Mrps6 Small ribosomal subunit protein bS6m, Rattus norvegicus

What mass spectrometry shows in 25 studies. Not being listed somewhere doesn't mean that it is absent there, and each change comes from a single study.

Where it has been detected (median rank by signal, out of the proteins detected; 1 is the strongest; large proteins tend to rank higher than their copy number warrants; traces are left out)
R28 cells  #1200 of 4200 (1 study)
atrial cardiomyocytes  #1200 of 4400 (1 study)
kidney tubules  #1500 of 5900 (1 study)
left ventricle  #2000 of 5400 (1 study)
heart  #1900 of 4500 (4 studies, 1100 to 2400)
glomerulus  #2300 of 6200 (1 study)
heart left ventricle  #1800 of 3300 (2 studies, 1700 to 1800)
right ventricle  #2200 of 5300 (1 study)
bone marrow mesenchymal stromal cells  #2600 of 7300 (1 study)
oligodendrocyte precursor cells  #1900 of 3400 (1 study)
right atrium  #2500 of 5700 (1 study)
RCS cells  #1900 of 3400 (1 study)
kidney  #2900 of 6500 (2 studies, 2600 to 3100)
left atrium  #2700 of 5600 (1 study)
NR8383 cells  #2900 of 6000 (1 study)
INS-1E cells  #4200 of 10000 (1 study)
liver  #2600 of 3700 (1 study)
cortical neurons  #2900 of 4700 (1 study)
hippocampus  #3800 of 8000 (3 studies, 2600 to 3800)
cultured neuronal cells  #3500 of 6300 (1 study)
primitive heart tube  #4000 of 7100 (1 study)
neurointermediate lobe of pituitary  #4000 of 7000 (1 study)
heart primordium  #4400 of 7200 (1 study)

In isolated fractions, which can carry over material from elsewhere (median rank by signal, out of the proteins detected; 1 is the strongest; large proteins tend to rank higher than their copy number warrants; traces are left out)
INS-1E cells, membranes  #1800 of 9300 (1 study)

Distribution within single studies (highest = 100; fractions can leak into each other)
fractions of INS-1E cells: membranes 100, whole 31, nucleus 29

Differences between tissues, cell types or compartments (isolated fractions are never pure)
membrane fraction vs total lysate [Rattus norvegicus INS-1E cells]: 2.6× higher (n=3)
tubules vs glomeruli, after ex vivo perifusion [Rattus norvegicus]: 2.7× higher (n=3)